## UBX domain-containing protein 4 (ubxn-4) in Caenorhabditis elegans [P34631]

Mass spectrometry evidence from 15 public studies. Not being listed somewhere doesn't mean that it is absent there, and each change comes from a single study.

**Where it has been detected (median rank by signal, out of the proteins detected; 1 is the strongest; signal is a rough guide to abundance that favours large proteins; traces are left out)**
- whole organism	rank 1700 of 5100 (3 studies, 380 to 3300)
- gravid adult	rank 1600 of 3400 (1 study)
- L4 larva	rank 2400 of 6000 (1 study)
- whole body	rank 2700 of 5200 (5 studies, 1400 to 4300)
- young adult	rank 3200 of 5200 (2 studies, 2800 to 3500)
- whole animal	rank 3700 of 6000 (1 study)

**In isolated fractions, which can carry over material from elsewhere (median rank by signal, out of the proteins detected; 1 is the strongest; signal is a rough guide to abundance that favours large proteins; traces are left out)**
- L4 larva, mitochondria	rank 1100 of 5900 (1 study)

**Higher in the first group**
- ufd-3 mutant vs wild type, in whole Caenorhabditis elegans worms: 1.7-fold (n=3)

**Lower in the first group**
- added Sip1 vs no added chaperone, in insoluble fraction of lysate from non-synchronized hsp-17 deletion Caenorhabditis elegans heated at 37 °C: 2.3-fold (n=4)

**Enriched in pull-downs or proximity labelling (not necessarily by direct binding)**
- mitoUFD pull-down vs mitoGFP control pull-down, in GFP-Trap pull-downs from mitochondrial fractions of Caenorhabditis elegans day 1 adults: quantified only in mitoUFD bait (n=4)
- SUTU-7::TurboID pull-down vs rab-3 promoter TurboID control pull-down, in streptavidin pull-downs from whole-worm lysates of Caenorhabditis elegans: 5.8-fold (n=3)

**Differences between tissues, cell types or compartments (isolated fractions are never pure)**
- gonad vs intestine, tissue pooled from five worms, in Caenorhabditis elegans: 8.5-fold lower (n=4)